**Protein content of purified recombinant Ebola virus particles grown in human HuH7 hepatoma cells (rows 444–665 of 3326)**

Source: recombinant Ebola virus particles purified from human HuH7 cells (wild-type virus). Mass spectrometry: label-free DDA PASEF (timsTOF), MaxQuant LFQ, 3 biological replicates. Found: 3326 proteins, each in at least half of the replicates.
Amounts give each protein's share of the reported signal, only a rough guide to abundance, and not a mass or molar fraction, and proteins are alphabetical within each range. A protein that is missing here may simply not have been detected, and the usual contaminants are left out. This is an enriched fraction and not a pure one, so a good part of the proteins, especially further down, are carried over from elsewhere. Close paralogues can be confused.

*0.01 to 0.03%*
Gene,Name,Known location
A1CF,APOBEC1 complementation factor,nucleus and endoplasmic reticulum
AARS1,"Alanine--tRNA ligase, cytoplasmic",cytoplasm and nucleus
ACTR3,Actin-related protein 3,cytoplasm and cytoskeleton
ADGRL2,Adhesion G protein-coupled receptor L2,postsynaptic cell membrane
AIMP2,Aminoacyl tRNA synthase complex-interacting multifunctional protein 2,cytoplasm and cytosol
ALCAM,CD166 antigen,cell membrane and cell projection
ALDH18A1,Delta-1-pyrroline-5-carboxylate synthase,mitochondrion
ALDH3A2,Aldehyde dehydrogenase family 3 member A2,microsome membrane and endoplasmic reticulum
ALDH7A1,Alpha-aminoadipic semialdehyde dehydrogenase,cytoplasm and cytosol
ALDOC,Fructose-bisphosphate aldolase C,
ANP32E,Acidic leucine-rich nuclear phosphoprotein 32 family member E,cytoplasm and nucleus
ANXA11,Annexin A11,cytoplasm and melanosome
ANXA4,Annexin A4,zymogen granule membrane
ANXA7,Annexin A7,
APMAP,Adipocyte plasma membrane-associated protein,membrane
ARF4,ADP-ribosylation factor 4,Golgi and membrane
ASGR1,Asialoglycoprotein receptor 1,membrane and secreted
ATL3,Atlastin-3,endoplasmic reticulum
ATP5F1C,"ATP synthase F(1) complex subunit gamma, mitochondrial",mitochondrion
BIRC6,Dual E2 ubiquitin-conjugating enzyme/E3 ubiquitin-protein ligase BIRC6,Golgi and endosome
CAP1,Adenylyl cyclase-associated protein 1,cell membrane
CAPRIN1,Caprin-1,cytoplasm and cytoplasmic ribonucleoprotein granule
CAPZA1,F-actin-capping protein subunit alpha-1,cytoplasm and cytoskeleton
CAPZB,F-actin-capping protein subunit beta,cytoplasm and cytoskeleton
CCAR2,Cell cycle and apoptosis regulator protein 2,nucleus and cytoplasm
CCDC47,PAT complex subunit CCDC47,endoplasmic reticulum and rough endoplasmic reticulum membrane
CD276,CD276 antigen,membrane
CD2AP,CD2-associated protein,cytoplasm and cytoskeleton
CD63,CD63 antigen,cell membrane and lysosome
CDC42,Cell division control protein 42 homolog,cell membrane and cytoplasm
CENPV,Centromere protein V,chromosome and centromere
CHMP4A,Charged multivesicular body protein 4a,cytoplasmic vesicle membrane and late endosome membrane
CNN3,Calponin-3,
COPE,Coatomer subunit epsilon,cytoplasm and Golgi
CPNE3,Copine-3,nucleus and cytoplasm
CSNK2A2,Casein kinase II subunit alpha',nucleus and cytoplasm
CSNK2B,Casein kinase II subunit beta,nucleus
CSRP1,Cysteine and glycine-rich protein 1,nucleus
CTNND1,Catenin delta-1,cell junction and adherens junction
CTSD,Cathepsin D,lysosome and melanosome
CXADR,Coxsackievirus and adenovirus receptor,cell membrane and basolateral cell membrane
CYB5B,Cytochrome b5 type B,mitochondrion
DBN1,Drebrin,cytoplasm and cell projection
DDX39A,ATP-dependent RNA helicase DDX39A,nucleus and cytoplasm
DDX46,Probable ATP-dependent RNA helicase DDX46,nucleus and cajal body
DEK,Protein DEK,nucleus
DKC1,H/ACA ribonucleoprotein complex subunit DKC1,nucleus and nucleolus
DNAJA2,DnaJ homolog subfamily A member 2,membrane
DOCK7,Dedicator of cytokinesis protein 7,cell projection and axon
DYNC1LI1,Cytoplasmic dynein 1 light intermediate chain 1,cytoplasm and chromosome
DYNLL2,"Dynein light chain 2, cytoplasmic",cytoplasm and cytoskeleton
EDF1,Endothelial differentiation-related factor 1,cytoplasm and nucleus
EEF1B2,Elongation factor 1-beta,
EEF1E1,Eukaryotic translation elongation factor 1 epsilon-1,cytoplasm and cytosol
EIF1AX/EIF1AY,"Eukaryotic translation initiation factor 1A, X-chromosomal",cytoplasm
EIF2S1,Eukaryotic translation initiation factor 2 subunit 1,cytoplasm and stress granule
EIF2S2,Eukaryotic translation initiation factor 2 subunit 2,cytoplasm and cytosol
EIF2S3/EIF2S3B,Eukaryotic translation initiation factor 2 subunit 3,cytoplasm and cytosol
EIF3F,Eukaryotic translation initiation factor 3 subunit F,cytoplasm
EIF3I,Eukaryotic translation initiation factor 3 subunit I,cytoplasm
EIF4H,Eukaryotic translation initiation factor 4H,cytoplasm and perinuclear region
EIF5A/EIF5AL1,Eukaryotic translation initiation factor 5A-1,cytoplasm and nucleus
EIF6,Eukaryotic translation initiation factor 6,cytoplasm and nucleus
ELAVL1,ELAV-like protein 1,cytoplasm and nucleus
ENPP1,Ectonucleotide pyrophosphatase/phosphodiesterase family member 1,cell membrane and basolateral cell membrane
EPB41L2,Band 4.1-like protein 2,cytoplasm and cytoskeleton
EPCAM,Epithelial cell adhesion molecule,lateral cell membrane and cell junction
ESYT1,Extended synaptotagmin-1,endoplasmic reticulum and cell membrane
FABP1,"Fatty acid-binding protein, liver",cytoplasm
FADS2,Acyl-CoA 6-desaturase,endoplasmic reticulum
FKBP11,Peptidyl-prolyl cis-trans isomerase FKBP11,membrane
FLII,Protein flightless-1 homolog,nucleus and cytoplasm
FLNB,Filamin-B,cytoplasm and cell cortex
G3BP1,Ras GTPase-activating protein-binding protein 1,cytoplasm and cytosol
GARS1,Glycine--tRNA ligase,cytoplasm and cell projection
GCN1,Stalled ribosome sensor GCN1,cytoplasm
GDF15,Growth/differentiation factor 15,secreted
GGT1/GGT3P/GGT2P,Glutathione hydrolase 1 proenzyme,cell membrane
GLG1,Golgi apparatus protein 1,Golgi and cytoplasm
GNA11,Guanine nucleotide-binding protein subunit alpha-11,cell membrane and cytoplasm
GNB2,Guanine nucleotide-binding protein G(I)/G(S)/G(T) subunit beta-2,cytoplasm and perinuclear region
GOLGA7,Golgin subfamily A member 7,Golgi
GTPBP4,GTP-binding protein 4,nucleus and nucleolus
HAUS5,HAUS augmin-like complex subunit 5,cytoplasm and cytoskeleton
HDAC1,Histone deacetylase 1,nucleus
HDLBP,Vigilin,cytoplasm and nucleus
HM13,Signal peptide peptidase,endoplasmic reticulum and membrane
HNRNPA0,Heterogeneous nuclear ribonucleoprotein A0,nucleus
HNRNPF,Heterogeneous nuclear ribonucleoprotein F,nucleus and nucleoplasm
HNRNPH3,Heterogeneous nuclear ribonucleoprotein H3,nucleus
HSD17B10,3-hydroxyacyl-CoA dehydrogenase type-2,mitochondrion
HSD17B12,Very-long-chain 3-oxoacyl-CoA reductase,endoplasmic reticulum
HYOU1,Hypoxia up-regulated protein 1,endoplasmic reticulum
IDH1,Isocitrate dehydrogenase [NADP] cytoplasmic,cytoplasm and cytosol
IDH2,"Isocitrate dehydrogenase [NADP], mitochondrial",mitochondrion
IMMT,MICOS complex subunit MIC60,mitochondrion
IQGAP2,Ras GTPase-activating-like protein IQGAP2,
ITGA2,Integrin alpha-2,membrane
ITGA6,Integrin alpha-6,cell membrane
KPNB1,Importin subunit beta-1,cytoplasm and nucleus
LDHA,L-lactate dehydrogenase A chain,cytoplasm
LMNA,Prelamin-A/C,nucleus and nucleoplasm
LMO7,LIM domain only protein 7,
LRRC59,Leucine-rich repeat-containing protein 59,microsome membrane and endoplasmic reticulum
LSR,Lipolysis-stimulated lipoprotein receptor,cell membrane and cell junction
MAGEB2,Melanoma-associated antigen B2,
MAPK1,Mitogen-activated protein kinase 1,cytoplasm and cytoskeleton
MAPRE1,Microtubule-associated protein RP/EB family member 1,cytoplasm and cytoskeleton
MCM2,DNA replication licensing factor MCM2,nucleus and chromosome
MDH2,"Malate dehydrogenase, mitochondrial",mitochondrion
MGST1,Microsomal glutathione S-transferase 1,endoplasmic reticulum and mitochondrion
MSMO1,Methylsterol monooxygenase 1,endoplasmic reticulum
MTHFD1,"C-1-tetrahydrofolate synthase, cytoplasmic",cytoplasm
MVB12A,Multivesicular body subunit 12A,cytoplasm and nucleus
MYBBP1A,Myb-binding protein 1A,cytoplasm and nucleus
NAA15,"N-alpha-acetyltransferase 15, NatA auxiliary subunit",cytoplasm and nucleus
NECTIN2,Nectin-2,cell membrane
NEDD4L,E3 ubiquitin-protein ligase NEDD4-like,cytoplasm and Golgi
NOP2,28S rRNA (cytosine(4447)-C(5))-methyltransferase,nucleus and nucleolus
NOP56,Nucleolar protein 56,nucleus and nucleolus
NPTN,Neuroplastin,cell membrane and postsynaptic density
NRAS,GTPase NRas,cell membrane and Golgi
P4HA1,Prolyl 4-hydroxylase subunit alpha-1,endoplasmic reticulum
PAK2,Serine/threonine-protein kinase PAK 2,cytoplasm and nucleus
PCNA,Proliferating cell nuclear antigen,nucleus
PEBP1,Phosphatidylethanolamine-binding protein 1,cytoplasm
PFKM,"ATP-dependent 6-phosphofructokinase, muscle type",cytoplasm
PGD,"6-phosphogluconate dehydrogenase, decarboxylating",cytoplasm
PGK1,Phosphoglycerate kinase 1,cytoplasm and cytosol
PKP2,Plakophilin-2,nucleus and cell junction
PLIN2,Perilipin-2,membrane and lipid droplet
PLK1,Serine/threonine-protein kinase PLK1,nucleus and chromosome
PON2,Serum paraoxonase/arylesterase 2,membrane
POR,NADPH--cytochrome P450 reductase,endoplasmic reticulum
PPP2CA,Serine/threonine-protein phosphatase 2A catalytic subunit alpha isoform,cytoplasm and nucleus
PPP2R1A,Serine/threonine-protein phosphatase 2A 65 kDa regulatory subunit A alpha isoform,cytoplasm and nucleus
PPP2R2A,Serine/threonine-protein phosphatase 2A 55 kDa regulatory subunit B alpha isoform,
PRDX3,"Thioredoxin-dependent peroxide reductase, mitochondrial",mitochondrion and cytoplasm
PRDX6,Peroxiredoxin-6,cytoplasm and lysosome
PRKAR1A,cAMP-dependent protein kinase type I-alpha regulatory subunit,cell membrane
PSMB3,Proteasome subunit beta type-3,cytoplasm and nucleus
PSMC3,26S proteasome regulatory subunit 6A,cytoplasm and nucleus
PSMD11,26S proteasome non-ATPase regulatory subunit 11,nucleus and cytoplasm
PSMD12,26S proteasome non-ATPase regulatory subunit 12,
PSMD13,26S proteasome non-ATPase regulatory subunit 13,
PSMD2,26S proteasome non-ATPase regulatory subunit 2,
PSMD7,26S proteasome non-ATPase regulatory subunit 7,
PVR,Poliovirus receptor,cell membrane and secreted
RAB14,Ras-related protein Rab-14,recycling endosome and early endosome membrane
RAB35,Ras-related protein Rab-35,cell membrane and membrane
RAB8B,Ras-related protein Rab-8B,cell membrane and cytoplasmic vesicle
RBM14,RNA-binding protein 14,nucleus and nucleolus
RDX,Radixin,cell membrane and cytoplasm
RHOA,Transforming protein RhoA,cell membrane and cytoplasm
RNF213,E3 ubiquitin-protein ligase RNF213,cytoplasm and cytosol
RPL36A,Large ribosomal subunit protein eL42,cytoplasm
RPS12,Small ribosomal subunit protein eS12,cytoplasm and nucleus
RPS29,Small ribosomal subunit protein uS14,cytoplasm and cytosol
RRP12,RRP12-like protein,nucleus and nucleolus
RTN3,Reticulon-3,endoplasmic reticulum and Golgi
S100A10,Protein S100-A10,
SAR1A,Small COPII coat GTPase SAR1A,endoplasmic reticulum and Golgi
SCAMP3,Secretory carrier-associated membrane protein 3,membrane
SCARB2,Lysosome membrane protein 2,lysosome
SCFD1,Sec1 family domain-containing protein 1,cytoplasm and endoplasmic reticulum
SDC1,Syndecan-1,membrane and secreted
SDC4,Syndecan-4,membrane and secreted
SEC22B,Vesicle-trafficking protein SEC22b,endoplasmic reticulum and Golgi
SEC31A,Protein transport protein Sec31A,cytoplasm and cytoplasmic vesicle
SEC61A1/SEC61A2,Protein transport protein Sec61 subunit alpha isoform 1,endoplasmic reticulum
SEC61B,Protein transport protein Sec61 subunit beta,endoplasmic reticulum
SEPTIN2,Septin-2,cytoplasm and cytoskeleton
SEPTIN7,Septin-7,cytoplasm and chromosome
SEPTIN9,Septin-9,cytoplasm and cytoskeleton
SERPINH1,Serpin H1,endoplasmic reticulum
SF3B1,Splicing factor 3B subunit 1,nucleus
SF3B3,Splicing factor 3B subunit 3,nucleus
SLC16A1,Monocarboxylate transporter 1,cell membrane and basolateral cell membrane
SLC19A3,Thiamine transporter 2,membrane
SLC7A5,Large neutral amino acids transporter small subunit 1,apical cell membrane and cell membrane
SLIRP,"SRA stem-loop-interacting RNA-binding protein, mitochondrial",mitochondrion and nucleus
SNAP23,Synaptosomal-associated protein 23,cell membrane and synapse
SNRPD1,Small nuclear ribonucleoprotein Sm D1,cytoplasm and cytosol
SNTB1,Beta-1-syntrophin,cell membrane and sarcolemma
SNTB2,Beta-2-syntrophin,membrane and cytoplasmic vesicle
SPATS2L,SPATS2-like protein,cytoplasm and nucleus
SRP68,Signal recognition particle subunit SRP68,cytoplasm and nucleus
SRPRB,Signal recognition particle receptor subunit beta,endoplasmic reticulum
SRSF2,Serine/arginine-rich splicing factor 2,nucleus and nucleoplasm
SRSF6,Serine/arginine-rich splicing factor 6,nucleus
SSB,Lupus La protein,nucleus
SSR1,Translocon-associated protein subunit alpha,endoplasmic reticulum
ST13/ST13P5/ST13P4,Hsc70-interacting protein,cytoplasm
STAU1,Double-stranded RNA-binding protein Staufen homolog 1,cytoplasm and rough endoplasmic reticulum
STRAP,Serine-threonine kinase receptor-associated protein,cytoplasm and nucleus
STT3B,Dolichyl-diphosphooligosaccharide--protein glycosyltransferase subunit STT3B,endoplasmic reticulum
SYNCRIP,Heterogeneous nuclear ribonucleoprotein Q,cytoplasm and microsome
TARDBP,TAR DNA-binding protein 43,nucleus and cytoplasm
TFG,Protein TFG,endoplasmic reticulum
TIAL1,Nucleolysin TIAR,nucleus and cytoplasm
TLN1,Talin-1,cell projection and ruffle membrane
TM9SF2,Transmembrane 9 superfamily member 2,endosome membrane and Golgi
TM9SF4,Transmembrane 9 superfamily member 4,membrane and Golgi
TMCO1,Calcium load-activated calcium channel,endoplasmic reticulum and Golgi
TMEM97,Sigma intracellular receptor 2,rough endoplasmic reticulum membrane and nucleus
TMPO,"Lamina-associated polypeptide 2, isoform alpha",nucleus and chromosome
TMX2,Thioredoxin-related transmembrane protein 2,endoplasmic reticulum and mitochondrion
TOP2A,DNA topoisomerase 2-alpha,cytoplasm and nucleus
TPM4,Tropomyosin alpha-4 chain,cytoplasm and cytoskeleton
TRA2A,Transformer-2 protein homolog alpha,nucleus
TSPAN6,Tetraspanin-6,membrane
TSR1,Pre-rRNA-processing protein TSR1 homolog,nucleus and nucleolus
TUBA4A,Tubulin alpha-4A chain,cytoplasm and cytoskeleton
TUBB6,Tubulin beta-6 chain,cytoplasm and cytoskeleton
UBE2N,Ubiquitin-conjugating enzyme E2 N,nucleus and cytoplasm
UPF1,Regulator of nonsense transcripts 1,cytoplasm and p-body
USP9X,Ubiquitin carboxyl-terminal hydrolase 9X,cytoplasm and cytosol
VAMP3,Vesicle-associated membrane protein 3,early endosome membrane and recycling endosome membrane
VDAC3,Non-selective voltage-gated ion channel VDAC3,mitochondrion and membrane
VIM,Vimentin,cytoplasm and cytoskeleton
YES1,Tyrosine-protein kinase Yes,cell membrane and cytoplasm
YWHAE,14-3-3 protein epsilon,nucleus and cytoplasm